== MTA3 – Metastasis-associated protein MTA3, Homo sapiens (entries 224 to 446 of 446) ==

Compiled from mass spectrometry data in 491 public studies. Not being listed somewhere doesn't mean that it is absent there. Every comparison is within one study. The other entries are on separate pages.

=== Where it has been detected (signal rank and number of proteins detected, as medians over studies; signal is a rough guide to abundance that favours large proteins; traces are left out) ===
* colorectal cancer organoids: no. 4000 of 6300 (2 studies, 3700 to 4200)
* COR-L24 cells: no. 4600 of 8500 (1 study)
* GSC456 glioblastoma stem cells: no. 4200 of 7000 (1 study)
* A549 cells (Homo sapiens with Human adenovirus C serotype 5): no. 3800 of 5600 (1 study)
* DAOY cells: no. 3900 of 5900 (2 studies, 2900 to 4900)
* BJ-5ta cells: no. 4100 of 6400 (1 study)
* anterior lens capsule: no. 3800 of 5500 (1 study)
* granulosa cells: no. 3900 of 5700 (1 study)
* Ewing sarcoma cells: no. 4400 of 7300 (1 study)
* renal proximal tubular epithelial cells: no. 4400 of 7500 (1 study)
* renal proximal tubular epithelial cells (Homo sapiens with BK polyomavirus): no. 4500 of 7500 (1 study)
* foreskin fibroblasts: no. 4400 of 7200 (1 study)
* A549-ACE2 cells (Homo sapiens with Severe acute respiratory syndrome coronavirus 2): no. 4100 of 6300 (1 study)
* A549-hACE2 cells (Homo sapiens with Severe acute respiratory syndrome coronavirus 2): no. 4200 of 6700 (1 study)
* LPS141 cells: no. 4700 of 8200 (1 study)
* BLM cells: no. 4600 of 7700 (1 study)
* ovarian tumor: no. 4500 of 7300 (3 studies, 4000 to 4600)
* EBC-1 cells: no. 4400 of 7100 (1 study)
* kidney tubular epithelial cells: no. 5000 of 9200 (1 study)
* A549-hACE2 cells: no. 4300 of 6700 (1 study)
* A549 cells (Homo sapiens with Influenza A virus): no. 4900 of 8800 (2 studies, 4200 to 5600)
* iPSC-derived macrophages: no. 5000 of 9100 (1 study)
* cholangiocytes: no. 4500 of 7500 (1 study)
* MEL202 R625G-DEG cells: no. 4700 of 7900 (1 study)
* SK-MEL-2 cells: no. 4800 of 8000 (1 study)
* skin tumor: no. 4300 of 6500 (1 study)
* placenta barrier model: no. 4500 of 7000 (1 study)
* breast: no. 4600 of 7300 (1 study)
* mesenchymal stem cells: no. 4200 of 6300 (1 study)
* skin organoid epidermis: no. 4500 of 7100 (1 study)
* brain endothelial cells: no. 5000 of 8500 (1 study)
* patient-derived tumoroids: no. 4400 of 6600 (1 study)
* iPSC-derived endothelial cells: no. 4400 of 6700 (1 study)
* OPM-2 cells: no. 4900 of 8100 (1 study)
* lentoid bodies: no. 5100 of 8700 (1 study)
* aortic endothelial cells: no. 5000 of 8600 (1 study)
* endothelial colony forming cells: no. 5000 of 8300 (1 study)
* SW620 cells: no. 4500 of 6800 (3 studies, 4200 to 5300)
* glioblastoma cells: no. 5100 of 8700 (2 studies, 4300 to 6000)
* A-498 cells: no. 4700 of 7400 (1 study)
* HFFF-TERT fibroblasts (Homo sapiens with Human betaherpesvirus 5): no. 4900 of 7800 (1 study)
* JJN-3 cells: no. 5100 of 8400 (1 study)
* iPSC-derived neural cells: no. 5100 of 8300 (1 study)
* iPSC-derived astrocytes (Homo sapiens with JC polyomavirus): no. 4900 of 7600 (1 study)
* colon organoids: no. 4900 of 7500 (1 study)
* NCI-H1568 cells: no. 4800 of 7200 (1 study)
* RC-K8 cells: no. 5100 of 7800 (1 study)
* valve interstitial cells: no. 5000 of 7600 (1 study)
* SK-MEL-147 cells: no. 5100 of 8000 (1 study)
* mesangial cells: no. 4700 of 6800 (1 study)
* colorectal tumor: no. 5800 of 10000 (1 study)
* kidney endothelial cells: no. 5400 of 8500 (1 study)
* mammary xenograft tumor (Homo sapiens with Mus musculus): no. 5300 of 8100 (1 study)
* lung: no. 5800 of 9800 (2 studies, 4800 to 6800)
* liver endothelial cells: no. 5400 of 8400 (1 study)
* lung endothelial cells: no. 5500 of 8500 (1 study)
* lymphoma cell lines: no. 5800 of 9100 (1 study)
* cardiac endothelial cells: no. 5700 of 8400 (1 study)
* NCI-H1975 cells: no. 5500 of 7900 (1 study)
* medulloblastoma: no. 5600 of 8200 (1 study)
* medulloblastoma tumor: no. 5700 of 8300 (1 study)
* prefrontal cortex: no. 5900 of 8500 (1 study)
* iPSC-derived dopaminergic neurons: no. 6100 of 8800 (1 study)

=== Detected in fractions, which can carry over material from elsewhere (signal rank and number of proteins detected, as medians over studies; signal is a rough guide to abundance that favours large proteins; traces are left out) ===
* naive pluripotent stem cells, chromatin: no. 990 of 5600 (1 study)
* HEK293 cells, chromatin: no. 950 of 4500 (1 study)
* Huh7 cells, nucleus: no. 1200 of 4200 (1 study)
* HEK293F cells, nucleus: no. 1400 of 5100 (1 study)
* foreskin fibroblasts, nucleus: no. 1300 of 4500 (1 study)
* HEK293T cells, microsomes: no. 1500 of 5600 (1 study)

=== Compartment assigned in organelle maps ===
* nucleus: NCI-H2009 cells, U2OS cells, HEK293 cells
* nucleus, including speckles: HCC827 cells, MCF7 cells, NCI-H322 cells
* chromatin: U2OS cells, A549 cells

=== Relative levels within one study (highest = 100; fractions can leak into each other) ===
* biliary tract cancer cell lines 100, bone cancer cell lines 80, endometrium cancer cell lines 77, breast cancer cell lines 76, down to haematopoietic and lymphoid cancer cell lines 33
* SK-BR-3 cells 100, HCC70 cells 85, HCC1569 cells 75, HCC1937 cells 68, down to BT-549 cells 46
* induced pluripotent stem cells 100, neural progenitor cells 51, cortical neurons 37
* induced pluripotent stem cells 100, embryoid bodies 74, foreskin fibroblasts 34
* induced pluripotent stem cells 100, RKO cells 37, HT-29 cells 26
* embryonic stem cells 100, embryoid bodies 79, foreskin fibroblasts 52
* embryonic stem cells 100, embryoid bodies 71, foreskin fibroblasts 32
* RPMI-7951 cells 100, G-361 cells 85, SK-MEL-3 cells 84, SH-4 cells 74, down to SK-MEL-1 cells 33
* MOLT-3 cells 100, COG-LL-394h cells 88, DND-41 cells 79, PF-382 cells 69, down to NALM-16 cells 27
* KYSE-270 cells 100, TT cells 49, SU.86.86 cells 40, COR-L24 cells 29
* embryonic stem cells 100, 2102Ep cells 88
* induced pluripotent stem cells 100, iPSC-derived endothelial cells 7, HUVEC 4
* HuH-6 cells 100, SNU-182 cells 88, Hep3B cells 68, Huh7 cells 66, down to SNU-387 cells 33
* NCI-H2030 cells 100, Jurkat cells 82, A431 cells 81, MCF7 cells 76, down to NCI-H1975 cells 40
* Huh-6 cells 100, SNU-182 cells 88, Hep3B cells 68, Huh7 cells 66, down to SNU-387 cells 32
* GIN8 cells 100, GIN31 cells 57, astrocytes 53, GIN28 cells 41
* IGROV1 cells 100, A2780 cells 88, CaOV3 cells 83, NIH:OVCAR-3 cells 72, down to JHOC-5 cells 36
* fractions of neural stem cells: nucleus 100, whole 27, cytosol 16

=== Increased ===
* EBV infection (4 days) vs uninfected — primary B cells isolated from human peripheral blood and cultured — 1.9-fold (n=3)
* EBV infection (7 days) vs uninfected — primary B cells isolated from human peripheral blood and cultured — 1.9-fold (n=3)
* EBV infection (14 days) vs uninfected — primary B cells isolated from human peripheral blood and cultured — 2.1-fold (n=3)
* EBV infection (28 days) vs uninfected — primary B cells isolated from human peripheral blood and cultured — 2.2-fold (n=3)
* triple-negative breast tumor vs matched adjacent non-tumor tissue — surgically resected breast tissue from patients with triple-negative breast cancer — 1.6-fold (n=9)
* BT-549 triple-negative breast cancer cells vs non-tumorigenic MCF-10A cells — human BT-549 breast cancer cells vs human MCF-10A breast epithelial cells — 1.6-fold (n=9)
* development group (neonates and infants) vs children and adults — brain microvessels isolated from post-mortem human cortex — 1.9-fold (n=10)
* invasive carcinoma vs FOXJ1-negative epithelium — laser-microdissected epithelial cells from human fallopian tube lesions and high-grade serous carcinoma — 1.9-fold (n=6)
* FAM134A/B/C, TEX264 and CCPG1 quintuple knockout vs wild type — day-12 induced neurons derived from human H9 embryonic stem cells — 1.3-fold (n=3)
* iPSC 201B7 vs parental dermal fibroblasts — human induced pluripotent stem cells 201B7 vs human dermal fibroblasts HDF1388 in culture — 6.9-fold (n=3)
* day 7 of differentiation vs day 0 iPSCs — human Ff-I01 iPSCs differentiated into hepatocyte-like cells in 2D culture — 1.3-fold (n=3)
* MDA-MB-231 triple-negative breast cancer cells vs non-tumorigenic MCF-10A cells — human MDA-MB-231 breast cancer cells vs human MCF-10A breast epithelial cells — 1.5-fold (n=9)
* crenolanib plus HPI-1 combination vs DMSO control — human MOLM-14 acute myeloid leukemia cells — 1.3-fold (n=3)
* 5 uM brequinar (24 h) vs DMSO — human PaTu-8902 pancreatic cancer cells — 1.3-fold (n=3)
* 500 nM brequinar (7 days) vs DMSO — human PaTu-8902 pancreatic cancer cells — 1.8-fold (n=3)
* 5 uM brequinar (7 days) vs DMSO — human PaTu-8902 pancreatic cancer cells — 2-fold (n=3)
* MVA infection (12 h) vs mock-infected (12 h) — PMA-differentiated human THP-1 macrophages — 1.5-fold (n=2)
* MVA infection with cytosine arabinoside (12 h) vs mock-infected (12 h) — PMA-differentiated human THP-1 macrophages — 1.6-fold (n=2)
* reconditioning with whole blood vs decellularized — tissue-engineered human veins — 1.7-fold (n=15)

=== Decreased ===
* 22Rv1 prostate cancer cells vs benign RWPE-1 cells, both in MEM — human 22Rv1 prostate cancer cells vs human RWPE-1 benign prostate epithelial cells — 2.7-fold (n=3)
* SARS-CoV-2 infection vs mock — primary human brain astrocytes cultured from healthy cortical tissue — 1.3-fold (n=3)
* cortical organoids (IDMA medium) vs undifferentiated iPSCs — 10-week cortical organoids differentiated from human induced pluripotent stem cells vs human induced pluripotent stem cells (UCLiOO017-A-1 line) — 11-fold (n=3)
* cortical organoids (BrainPhys medium) vs undifferentiated iPSCs — 10-week cortical organoids differentiated from human induced pluripotent stem cells vs human induced pluripotent stem cells (UCLiOO017-A-1 line) — 11-fold (n=3)
* 14 days of differentiation (PBS) vs undifferentiated — human neural stem cells differentiated in culture for 14 days vs human neural stem cells in culture — 1.5-fold (n=3)
* embryoid bodies vs iPSCs — embryoid bodies differentiated from human hi12 iPSCs vs human hi12 induced pluripotent stem cells — 1.4-fold (n=3)
* embryoid body differentiation vs undifferentiated stem cells — embryoid bodies differentiated from human HS980 embryonic stem cells vs human HS980 embryonic stem cells — 1.4-fold (n=3)
* CC-885 (1 µM, 24 h) vs DMSO — human HEK293 cells — 1.3-fold (n=3)
* day 12 of hepatogenic differentiation vs day 0 undifferentiated — human induced pluripotent stem cells undergoing hepatogenic differentiation — 3.4-fold (n=4)
* Inflachromene (5 days) vs untreated — proliferative early-passage human IMR90 lung fibroblasts — 1.8-fold (n=3)
* induced hepatocytes vs iPSCs, both control — induced hepatocytes differentiated from human iPSCs in culture vs human induced pluripotent stem cells — 4.8-fold (n=5)
* Ngn2-induced neurons (18 days) vs hiPSCs — human hiPSC-derived Ngn2-induced neurons vs human hiPSCs — 2.6-fold (n=2)
* differentiation time point 10 vs time point 1 — human iPSC-derived NGN2-induced glutamatergic neurons — 2.7-fold (n=2)
* day 1 vs day 0 of neuronal differentiation — H9 human embryonic stem cells differentiating into induced neurons by NGN2 induction — 1.4-fold (n=2)
* day 2 vs day 0 of neuronal differentiation — H9 human embryonic stem cells differentiating into induced neurons by NGN2 induction — 2.2-fold (n=2)
* day 4 vs day 0 of neuronal differentiation — H9 human embryonic stem cells differentiating into induced neurons by NGN2 induction — 2.1-fold (n=2)
* day 6 vs day 0 of neuronal differentiation — H9 human embryonic stem cells differentiating into induced neurons by NGN2 induction — 2.4-fold (n=2); this study has 3 more such comparisons
* 9 days of differentiation vs undifferentiated iPSCs — human iPSC-derived NGN2-induced glial-free excitatory neurons (igNeurons) differentiated from iPSCs — 2.7-fold (n=3)
* day 40 neurons vs undifferentiated iPSCs — human iPSC-derived NGN2-induced glial-free excitatory neurons (igNeurons) differentiated from iPSCs — 2.1-fold (n=3)
* day 7 of neuronal induction vs undifferentiated iPSCs — human iPSC-derived cells carrying doxycycline-inducible NGN2, cultured feeder-free — 3.3-fold (n=3)
* day 14 of neuronal induction vs undifferentiated iPSCs — human iPSC-derived cells carrying doxycycline-inducible NGN2, cultured feeder-free — 2.8-fold (n=3)
* Crohn's disease vs healthy control — intestinal biopsies (ileum or colon) from newly diagnosed, treatment-naive patients and healthy controls — 1.6-fold (n=67)
* day 60 vs day 5 of maturation, wild type — human iPSC-derived cardiomyocytes — 7.7-fold (n=3)
* day 60 vs day 5 of maturation, cTnC D65A mutant — human iPSC-derived cardiomyocytes — 3.7-fold (n=3)
* iPSC-derived endothelial cells (day 21) vs undifferentiated iPSCs — human iPSC-derived endothelial cells vs human induced pluripotent stem cells — 13-fold (n=3)
* day 17 of differentiation vs day 0 — human induced pluripotent stem cells differentiated into keratinocytes in culture — 2.7-fold (n=5)
* day 3 of neuronal differentiation vs undifferentiated iPSCs — human KOLF2.1J iPSCs differentiated into neurons in culture — 1.6-fold (n=5)
* day 7 of neuronal differentiation vs undifferentiated iPSCs — human KOLF2.1J iPSCs differentiated into neurons in culture — 3.4-fold (n=5)
* day 10 of neuronal differentiation vs undifferentiated iPSCs — human KOLF2.1J iPSCs differentiated into neurons in culture — 7.2-fold (n=5)
* day 14 of neuronal differentiation vs undifferentiated iPSCs — human KOLF2.1J iPSCs differentiated into neurons in culture — 7.5-fold (n=5); this study has 2 more such comparisons
* day 3 vs day 0 of doxycycline-induced NGN3 differentiation — human NGN3-inducible iPSC-derived neurons (NGN3m line) differentiated in culture — 1.8-fold (n=3)
* day 5 vs day 0 of doxycycline-induced NGN3 differentiation — human NGN3-inducible iPSC-derived neurons (NGN3m line) differentiated in culture — 1.5-fold (n=3)
* day 11 of differentiation vs day 0 iPSCs — human Ff-I01 iPSCs differentiated into hepatocyte-like cells in 2D culture — 1.4-fold (n=3)
* day 13 of differentiation vs day 0 iPSCs — human Ff-I01 iPSCs differentiated into hepatocyte-like cells in 2D culture — 1.9-fold (n=3)
* day 17 of differentiation vs day 0 iPSCs — human Ff-I01 iPSCs differentiated into hepatocyte-like cells in 2D culture — 2.1-fold (n=2)
* day 21 of differentiation vs day 0 iPSCs — human Ff-I01 iPSCs differentiated into hepatocyte-like cells in 2D culture — 2.7-fold (n=3)
* apical-out suspension culture vs Matrigel culture, both in differentiation medium for 6 days — human jejunal enteroids derived from adult stem cells — 1.8-fold (n=4)
* heat shock (2 h recovery) vs mock shock — NP-40-soluble proteins of human K562 cells — 1.4-fold (n=3)
* LNCaP prostate cancer cells vs benign RWPE-1 cells, both in MEM — human LNCaP prostate cancer cells vs human RWPE-1 benign prostate epithelial cells — 2.3-fold (n=3)
* day 15 of differentiation vs day 0, wild type — human LUHMES cells differentiated towards neurons in culture — 2-fold (n=3)
* long-term estrogen-deprived (LTED) vs parental, both serum-starved and unstimulated — human MCF7 breast cancer cells — 2-fold (n=3)
* tamoxifen-resistant (TAMR) vs parental, both serum-starved and unstimulated — human MCF7 breast cancer cells — 1.6-fold (n=3)
* long-term estrogen-deprived (LTED) cells in their own estrogen-free medium vs parental cells in normal medium — human MCF7 breast cancer cells — 1.6-fold (n=3)
* long-term estrogen deprivation vs parental regular medium — human MCF7 breast cancer cells — 1.7-fold (n=3)
* palbociclib (7 days) vs DMSO, in serum-containing medium — human MDA-MB-231 breast cancer cells — 1.5-fold (n=2)
* palbociclib (7 days) vs DMSO, serum-free medium for the last 24 h — human MDA-MB-231 breast cancer cells — 1.6-fold (n=3)
* PMA vs untreated — human MO3.13 oligodendroglial cell line — 2-fold (n=3)
* neural progenitor cells vs pluripotent stem cells — neural progenitor cells differentiated from human induced pluripotent stem cells vs human induced pluripotent stem cells — 1.8-fold (n=6)
* day 21 neural stem cells vs day 0 iPSCs — 3D neural stem cell spheroids derived from human SBAD2 iPSCs by neural induction vs human SBAD2 induced pluripotent stem cells — 2.7-fold (n=5)
* DOT1L inhibitor plus EZH2 inhibitor vs DMSO — human OCI-Ly18 diffuse large B cell lymphoma cells — 1.7-fold (n=4)
* radioresistant OE33R vs parental radiosensitive OE33P — human OE33 oesophageal adenocarcinoma cells — 1.7-fold (n=4)
* day 59 duct-like organoids vs day 13 pancreatic progenitors — pancreatic cells differentiated in vitro from human embryonic stem cell line HUES8 — 1.3-fold (n=3)
* PC3 prostate cancer cells vs benign RWPE-1 cells, both in MEM — human PC3 prostate cancer cells vs human RWPE-1 benign prostate epithelial cells — 2.3-fold (n=3)
* palbociclib 6 days vs 2 days — human RPE1 cells arrested in G1 with palbociclib — 1.8-fold (n=3)
* differentiated vs undifferentiated, wild type — human SH-SY5Y neuroblastoma cells — 1.7-fold (n=3)
* FT671 vs DMSO, undifferentiated — human SH-SY5Y neuroblastoma cells — 1.5-fold (n=3)
* differentiation for 10 days vs undifferentiated, wild type — human SH-SY5Y neuroblastoma cells — 1.8-fold (n=3)
* 8 days vs 0 min of differentiation — human pluripotent stem cells differentiating into cerebral organoids — 1.7-fold (n=4)
* TBXT-inhibiting DARPin D4 vs control DARPin E3_5, both with non-targeting sgRNA — human UM-Chor1 chordoma cells expressing Cas9 — 1.6-fold (n=3)
* TBXT-inhibiting DARPin D4 vs control DARPin E3_5, both with IGFBP3 knockout — human UM-Chor1 chordoma cells expressing Cas9 — 1.6-fold (n=3)
* 1 nM R1881 for 14 h vs DMSO — human VCaP prostate cancer cells after 2 days in hormone-deprived medium — 1.6-fold (n=3)

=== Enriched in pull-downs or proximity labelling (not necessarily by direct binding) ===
* HA-SARS-CoV NSP6 pull-down vs control pull-down — anti-HA pull-downs from human A549 cells expressing HA-tagged viral proteins — quantified only in SARS NSP6 (n=4)
* anti-SND1 pull-down vs IgG, uninfected cells — co-immunoprecipitations from human A549-ACE2 cells — 3.7-fold (n=2)
* anti-SND1 pull-down vs IgG, SARS-CoV-2 infected cells — co-immunoprecipitations from human A549-ACE2 cells — 3-fold (n=2)
* MBD2a pull-down vs control pull-down — anti-FLAG pull-downs from nuclear extracts of transfected human Expi293F cells — quantified only in MBD2a (n=3)
* MBD2b pull-down vs control pull-down — anti-FLAG pull-downs from nuclear extracts of transfected human Expi293F cells — quantified only in MBD2b (n=3)
* TurboID-PARP7 pull-down vs parental cells without TurboID — streptavidin pull-downs of biotinylated proteins from human HAP1 cells — 6.6-fold (n=3)
* HDAC1-FLAG pull-down vs control pull-down — anti-FLAG pull-downs from human HAP1 cells — 3100-fold (n=3)
* SRBD1-HA pull-down vs parental cells without HA tag — anti-HA pull-downs from formaldehyde-crosslinked human HAP1 cells — 3.1-fold (n=4)
* wild-type GATAD1 pull-down vs non-induced control — anti-FLAG pull-downs from human Flp-In T-REx HEK-293 cells expressing BirA-FLAG-GATAD1 — 2.2-fold (n=3)
* GATAD1 S102A pull-down vs non-induced control — anti-FLAG pull-downs from human Flp-In T-REx HEK-293 cells expressing BirA-FLAG-GATAD1 — 3-fold (n=3)
* RIPK2-miniTurbo pull-down vs GFP-miniTurbo, both DMSO — streptavidin pull-downs of miniTurbo proximity labelling in human Flp-In T-REx 293 cells — 2.3-fold (n=3)
* HDAC1-BirA* pull-down vs BirA*-NLS — streptavidin pull-downs from human HEK293T cells transiently expressing BirA* fusion proteins — quantified only in HDAC1 bait (n=3)
* FLAG-Nup50 (aa 1-120) pull-down vs empty vector — anti-FLAG pull-downs from human HEK293T cells — 4.5-fold (n=3)
* ZBTB11-GFP pull-down vs GFP alone — anti-GFP chromatin pull-downs from human HEK293T cells with doxycycline-induced GFP-tagged protein — quantified only in ZBTB11-GFP (n=2)
* ZBTB7A-GFP pull-down vs GFP alone — anti-GFP chromatin pull-downs from human HEK293T cells with doxycycline-induced GFP-tagged protein — quantified only in ZBTB7A-GFP (n=2)
* MBD3-3xFLAG pull-down vs untagged control pull-down — anti-FLAG pull-downs from nuclear extract of human induced pluripotent stem cells — 3600-fold (n=3)
* anti-GATA4 pull-down from wild-type vs GATA4-knockout cells — anti-GATA4 pull-downs from nuclear extracts of human iPSC-derived cardiac progenitors — 34-fold (n=3)
* C/EBPα p42-BirA vs BirA alone — neutravidin pull-downs of biotinylated proteins from human NB4 cells expressing BirA ligase — 2.9-fold (n=8)
* anti-PCGF6 pull-down vs rabbit IgG, DMSO-treated cells — RIME pull-downs from human OCI-Ly7 lymphoma cells — 2.9-fold (n=4)
* TurboID-TAp53β pull-down vs TurboID alone — streptavidin pull-downs from human U2OS Flp-In T-REx cells expressing TurboID fusions, induced with tetracycline for 24 h — 3.2-fold (n=3)
* TurboID-Δ133p53α pull-down vs TurboID alone — streptavidin pull-downs from human U2OS Flp-In T-REx cells expressing TurboID fusions, induced with tetracycline for 24 h — 2.6-fold (n=3)
* TurboID-Δ133p53β pull-down vs TurboID alone — streptavidin pull-downs from human U2OS Flp-In T-REx cells expressing TurboID fusions, induced with tetracycline for 24 h — 2.3-fold (n=3)
* SUMO2/3 pull-down vs IgG control pull-down, vehicle-treated — RIME chromatin pull-downs from human VCaP cells — quantified only in SUMO DMSO vehicle (n=3)

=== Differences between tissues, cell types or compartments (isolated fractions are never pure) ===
* embryonal carcinoma cells vs foreskin fibroblasts — Homo sapiens — quantified only in EC cells (n=3)
* blood outgrowth endothelial cells vs umbilical vein endothelial cells, both untreated — Homo sapiens — 2.7-fold lower (n=3)
* nucleus vs cytosol, resting cells — Homo sapiens CD4+ T cells — 3.7-fold higher (n=3)
* nucleus vs cytoplasm in mock-infected cells — Homo sapiens cultured cells — 7.3-fold higher (n=4)
* embryonic stem cells vs foreskin fibroblasts — Homo sapiens — quantified only in hESCs (n=3)
* fibroblasts vs iPSCs — Homo sapiens — 2.9-fold lower (n=3)
* foreskin fibroblasts vs H9 embryonic stem cells — Homo sapiens — 1.9-fold lower (n=3)
* foreskin fibroblasts vs HS980 embryonic stem cells — Homo sapiens — 3.1-fold lower (n=3)
* nuclear vs cytoplasmic fraction, mock-infected — Homo sapiens foreskin fibroblasts — quantified only in Nucleus mock (n=3)
* microsomes vs cell lysate — human HEK293T cells expressing cleavable epitope-tagged SEC61b — 1.3-fold lower (n=3)
* HT-29 cells vs iPSCs — Homo sapiens — 3.8-fold lower (n=3)
* HUVECs vs iPSCs — Homo sapiens — 20-fold lower (n=3)
* hiPS cells vs HEK293 cells, both carrying inducible KRAB-dCas9 — Homo sapiens — 3.8-fold higher (n=3)
* KURAMOCHI vs OVSAHO cells — Homo sapiens — 1.8-fold higher (n=6)
* nucleus vs whole cell input — human neural stem cells — 3.3-fold higher (n=4)
* nucleus vs cytosol — human neural stem cells — 5.5-fold higher (n=4)
* RKO cells vs iPSCs — Homo sapiens — 2.6-fold lower (n=3)
* SCC-25 cells vs HSC-6 cells — Homo sapiens — 1.5-fold lower (n=3)

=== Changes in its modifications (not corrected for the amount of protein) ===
* S428 phosphorylation (Q9BTC8): cisplatin for 24 h vs untreated, V5-CT45 cells — human OVCAR5 ovarian cancer cells — 5.6-fold higher (n=4)
* S428 phosphorylation (Q9BTC8): 8 days vs 0 min of differentiation — human pluripotent stem cells differentiating into cerebral organoids — 1.5-fold lower (n=4)
* S430 phosphorylation (Q9BTC8): cisplatin for 24 h vs untreated, V5 control cells — human OVCAR5 ovarian cancer cells — 3.5-fold higher (n=4)
* S430 phosphorylation (Q9BTC8): cisplatin for 24 h vs untreated, V5-CT45 cells — human OVCAR5 ovarian cancer cells — 5.5-fold higher (n=4)
* S430 phosphorylation (Q9BTC8): DYRK1B-SFB overexpression (doxycycline, 36 h) vs DYRK1B control line — human RPE1 epithelial cells — 1.4-fold higher (n=2)
* S430 phosphorylation (Q9BTC8): 8 days vs 0 min of differentiation — human pluripotent stem cells differentiating into cerebral organoids — 1.6-fold lower (n=4)
* S519 phosphorylation (Q9BTC8): MRTX1257 (72 h) vs DMSO — human NCI-H358 lung cancer cells — 1.5-fold higher (n=4)
* S519 phosphorylation (Q9BTC8): MRTX1257 (24 h) vs DMSO — human MIA PaCa-2 pancreatic cancer cells — 1.4-fold lower (n=4)
* S519 phosphorylation (Q9BTC8): USP7 inhibitor (4 h) vs untreated — human retinal pigment epithelial cells — 1.4-fold lower (n=2)
* S519 phosphorylation (Q9BTC8): okadaic acid vs untreated — human retinal pigment epithelial cells — 1.4-fold lower (n=3)
* S519 phosphorylation (Q9BTC8): 8 days vs 0 min of differentiation — human pluripotent stem cells differentiating into cerebral organoids — 1.3-fold lower (n=4)
* T556 phosphorylation (Q9BTC8): 30 min anti-IgM stimulation vs unstimulated, both with DMSO solvent — human BL-2 Burkitt lymphoma cells — 2.2-fold lower (n=2)